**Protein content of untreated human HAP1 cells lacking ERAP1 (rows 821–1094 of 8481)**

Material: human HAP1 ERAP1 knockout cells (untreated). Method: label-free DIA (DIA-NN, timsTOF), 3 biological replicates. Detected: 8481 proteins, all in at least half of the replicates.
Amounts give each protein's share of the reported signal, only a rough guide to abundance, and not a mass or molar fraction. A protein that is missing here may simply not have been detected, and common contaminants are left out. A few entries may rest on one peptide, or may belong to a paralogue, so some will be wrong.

NXN [Q6DKJ4]: 0.024%; TOMM22 [Q9NS69]: 0.024%; NOP56 [O00567]: 0.024%; PSPH [P78330]: 0.024%; SART3 [Q15020]: 0.024%; PNP [P00491]: 0.024%; PES1 [O00541]: 0.024%; VPS29 [Q9UBQ0]: 0.024%; SMC2 [O95347]: 0.024%; CSNK2A1 [P68400]: 0.024%; PMPCB [O75439]: 0.024%; DSTN [P60981]: 0.024%; GLRX3 [O76003]: 0.024%.
VAT1 [Q99536]: 0.024%; DAD1 [P61803]: 0.024%; SNU13 [P55769]: 0.024%; GRWD1 [Q9BQ67]: 0.024%; PCNP [Q8WW12]: 0.024%; ALDH7A1 [P49419]: 0.024%; UPF1 [Q92900]: 0.024%; TPR [P12270]: 0.024%; HADHA [P40939]: 0.024%; TBCB [Q99426]: 0.024%; HP1BP3 [Q5SSJ5]: 0.024%; SMU1 [Q2TAY7]: 0.023%; CTPS1 [P17812]: 0.023%.
PPID [Q08752]: 0.023%; PNPT1 [Q8TCS8]: 0.023%; SH3GL1 [Q99961]: 0.023%; PLS3 [P13797]: 0.023%; SH3BGRL3 [Q9H299]: 0.023%; EIF3M [Q7L2H7]: 0.023%; SMAD2 [Q15796]: 0.023%; CTBP1 [Q13363]: 0.023%; GSPT1 [P15170]: 0.023%; NUDCD2 [Q8WVJ2]: 0.023%; HMGB3 [O15347]: 0.023%; YBX3 [P16989]: 0.023%; SSR3 [Q9UNL2]: 0.023%.
PSMB2 [P49721]: 0.023%; HACD3 [Q9P035]: 0.023%; PYCR1 [P32322]: 0.023%; PEG10 [Q86TG7]: 0.023%; RAB18 [Q9NP72]: 0.023%; NDUFA13 [Q9P0J0]: 0.023%; CALU [O43852]: 0.023%; CBR1 [P16152]: 0.023%; SF3A1 [Q15459]: 0.023%; PRMT1 [Q99873]: 0.023%; CEPT1 [Q9Y6K0]: 0.023%; MTREX [P42285]: 0.023%; PSMD3 [O43242]: 0.023%.
COPA [P53621]: 0.023%; IMMT [Q16891]: 0.023%; NFU1 [Q9UMS0]: 0.023%; AGL [P35573]: 0.023%; CNBP [P62633]: 0.023%; MOGS [Q13724]: 0.023%; CEBPZ [Q03701]: 0.023%; TMSB4X [P62328]: 0.023%; LTA4H [P09960]: 0.023%; WDR1 [O75083]: 0.023%; DNAJB1 [P25685]: 0.023%; PRPF4 [O43172]: 0.023%; GFPT1 [Q06210]: 0.022%.
PSMD14 [O00487]: 0.022%; DPYSL5 [Q9BPU6]: 0.022%; EIF6 [P56537]: 0.022%; FKBP1A [P62942]: 0.022%; SF3B5 [Q9BWJ5]: 0.022%; GNL3 [Q9BVP2]: 0.022%; RFC5 [P40937]: 0.022%; DYNC1LI1 [Q9Y6G9]: 0.022%; PSMB4 [P28070]: 0.022%; SMS [P52788]: 0.022%; RIF1 [Q5UIP0]: 0.022%; GCSH [P23434]: 0.022%; MT-CO2 [P00403]: 0.022%.
LONP1 [P36776]: 0.022%; TNRC18 [O15417]: 0.022%; CKAP5 [Q14008]: 0.022%; HYOU1 [Q9Y4L1]: 0.022%; MRTO4 [Q9UKD2]: 0.022%; CHMP4B [Q9H444]: 0.022%; ACACA [Q13085]: 0.022%; RTN3 [O95197]: 0.022%; DDX42 [Q86XP3]: 0.022%; RAB2A [P61019]: 0.022%; FADS2 [O95864]: 0.022%; G3BP2 [Q9UN86]: 0.022%; ADSL [P30566]: 0.022%.
CARHSP1 [Q9Y2V2]: 0.022%; TIMM13 [Q9Y5L4]: 0.022%; PPAT [Q06203]: 0.022%; DNAJC7 [Q99615]: 0.022%; RAB35 [Q15286]: 0.022%; ADAR [P55265]: 0.022%; MSH6 [P52701]: 0.022%; ME2 [P23368]: 0.022%; POR [P16435]: 0.022%; SOD2 [P04179]: 0.022%; TSR1 [Q2NL82]: 0.022%; COPG1 [Q9Y678]: 0.022%; NUDT21 [O43809]: 0.022%.
SNRPA [P09012]: 0.022%; RPA1 [P27694]: 0.022%; EIF2S1 [P05198]: 0.022%; YWHAH [Q04917]: 0.022%; SLIRP [Q9GZT3]: 0.022%; NCAPD2 [Q15021]: 0.022%; PAK2 [Q13177]: 0.022%; SERPINB6 [P35237]: 0.022%; CHERP [Q8IWX8]: 0.022%; DDX39A [O00148]: 0.022%; MAPK1 [P28482]: 0.022%; DNMT1 [P26358]: 0.021%; MIOS [Q9NXC5]: 0.021%.
PRDX4 [Q13162]: 0.021%; DNAJC8 [O75937]: 0.021%; MCTS1 [Q9ULC4]: 0.021%; PPP2R2A [P63151]: 0.021%; RFC4 [P35249]: 0.021%; RAD21 [O60216]: 0.021%; SARNP [P82979]: 0.021%; EBP [Q15125]: 0.021%; SEC24C [P53992]: 0.021%; PGLS [O95336]: 0.021%; CTH [P32929]: 0.021%; UHRF1 [Q96T88]: 0.021%; KIF2C [Q99661]: 0.021%.
AP2A1 [O95782]: 0.021%; ELOC [Q15369]: 0.021%; ARF4 [P18085]: 0.021%; PELP1 [Q8IZL8]: 0.021%; COPS4 [Q9BT78]: 0.021%; BCAP31 [P51572]: 0.021%; NAA10 [P41227]: 0.021%; HK1 [P19367]: 0.021%; POLR2B [P30876]: 0.021%; PPME1 [Q9Y570]: 0.021%; UBE2V1 [Q13404]: 0.021%; DARS2 [Q6PI48]: 0.021%; BCAT1 [P54687]: 0.021%.
RBM12 [Q9NTZ6]: 0.021%; ANP32E [Q9BTT0]: 0.021%; NEDD8 [Q15843]: 0.021%; POLDIP2 [Q9Y2S7]: 0.021%; WDR18 [Q9BV38]: 0.021%; SEC31A [O94979]: 0.021%; LUC7L [Q9NQ29]: 0.021%; DYNC1I2 [Q13409]: 0.021%; ZNF326 [Q5BKZ1]: 0.021%; NNT [Q13423]: 0.021%; LMAN2 [Q12907]: 0.021%; RAB6A [P20340]: 0.021%; ATP6V1A [P38606]: 0.021%.
RRP12 [Q5JTH9]: 0.02%; PSPC1 [Q8WXF1]: 0.02%; COX6B1 [P14854]: 0.02%; DDX46 [Q7L014]: 0.02%; NUP93 [Q8N1F7]: 0.02%; CBS [P35520]: 0.02%; DNAJA3 [Q96EY1]: 0.02%; STAU1 [O95793]: 0.02%; TFAM [Q00059]: 0.02%; TIPRL [O75663]: 0.02%; ACTN1 [P12814]: 0.02%; RPS26 [P62854]: 0.02%; LRRC40 [Q9H9A6]: 0.02%.
NRAS [P01111]: 0.02%; HUWE1 [Q7Z6Z7]: 0.02%; PNN [Q9H307]: 0.02%; RALY [Q9UKM9]: 0.02%; SMC1A [Q14683]: 0.02%; RPLP1 [P05386]: 0.02%; ADSS2 [P30520]: 0.02%; PRPF40A [O75400]: 0.02%; SLC25A11 [Q02978]: 0.02%; SGTA [O43765]: 0.02%; HARS1 [P12081]: 0.02%; PSAP [P07602]: 0.02%; RFC2 [P35250]: 0.02%.
EIF3K [Q9UBQ5]: 0.02%; ABCF1 [Q8NE71]: 0.02%; ACO1 [P21399]: 0.02%; TSFM [P43897]: 0.02%; CPVL [Q9H3G5]: 0.02%; PPIL1 [Q9Y3C6]: 0.02%; EIF2B3 [Q9NR50]: 0.02%; HNRNPH2 [P55795]: 0.02%; IMPA1 [P29218]: 0.02%; MYEF2 [Q9P2K5]: 0.02%; PAIP1 [Q9H074]: 0.02%; NUP107 [P57740]: 0.02%; ZYX [Q15942]: 0.02%.
GAR1 [Q9NY12]: 0.02%; TRIP13 [Q15645]: 0.02%; ACTL6A [O96019]: 0.02%; RAE1 [P78406]: 0.02%; PHIP [Q8WWQ0]: 0.02%; HK2 [P52789]: 0.02%; SORD [Q00796]: 0.02%; PSMD13 [Q9UNM6]: 0.02%; CORO1C [Q9ULV4]: 0.02%; SQSTM1 [Q13501]: 0.02%; NCAPH [Q15003]: 0.02%; EFL1 [Q7Z2Z2]: 0.019%; CCP110 [O43303]: 0.019%.
DNM2 [P50570]: 0.019%; ARPC3 [O15145]: 0.019%; UBAP2L [Q14157]: 0.019%; NUP210 [Q8TEM1]: 0.019%; GEMIN5 [Q8TEQ6]: 0.019%; RNPS1 [Q15287]: 0.019%; AAGAB [Q6PD74]: 0.019%; NHP2 [Q9NX24]: 0.019%; SMC4 [Q9NTJ3]: 0.019%; NUP88 [Q99567]: 0.019%; NUP155 [O75694]: 0.019%; AP2M1 [Q96CW1]: 0.019%; POTEI [P0CG38]: 0.019%.
TBL3 [Q12788]: 0.019%; ANXA1 [P04083]: 0.019%; HLA-B [P01889]: 0.019%; GRSF1 [Q12849]: 0.019%; NUP54 [Q7Z3B4]: 0.019%; RO60 [P10155]: 0.019%; DDX23 [Q9BUQ8]: 0.019%; PSMD11 [O00231]: 0.019%; SNX2 [O60749]: 0.019%; FTH1 [P02794]: 0.019%; TUBB3 [Q13509]: 0.019%; AKAP12 [Q02952]: 0.019%; KPNA6 [O60684]: 0.019%.
DHFR [P00374]: 0.019%; ARPC1A [Q92747]: 0.019%; NAPA [P54920]: 0.019%; MDC1 [Q14676]: 0.019%; RPN2 [P04844]: 0.019%; GSR [P00390]: 0.019%; PIR [O00625]: 0.019%; SPCS3 [P61009]: 0.019%; GTF3C1 [Q12789]: 0.019%; H1-10 [Q92522]: 0.019%; RPL29 [P47914]: 0.019%; MAGED2 [Q9UNF1]: 0.019%; TM9SF3 [Q9HD45]: 0.019%.
CCNK [O75909]: 0.019%; CSK [P41240]: 0.019%; CYB5R3 [P00387]: 0.019%; ATXN2L [Q8WWM7]: 0.019%; ANXA7 [P20073]: 0.019%; DHX30 [Q7L2E3]: 0.019%; LSS [P48449]: 0.019%; ALDH9A1 [P49189]: 0.019%; KIF11 [P52732]: 0.019%; FLNB [O75369]: 0.019%; TOMM34 [Q15785]: 0.019%; VPS26A [O75436]: 0.019%; ZC3H14 [Q6PJT7]: 0.018%.
PPP6R3 [Q5H9R7]: 0.018%; PLK1 [P53350]: 0.018%; USO1 [O60763]: 0.018%; NUDT5 [Q9UKK9]: 0.018%; CYC1 [P08574]: 0.018%; APEH [P13798]: 0.018%; RAVER1 [Q8IY67]: 0.018%; DRG1 [Q9Y295]: 0.018%; S100A10 [P60903]: 0.018%; CRKL [P46109]: 0.018%; SMC3 [Q9UQE7]: 0.018%; STT3A [P46977]: 0.018%; SLC25A4 [P12235]: 0.018%.
SCD [O00767]: 0.018%.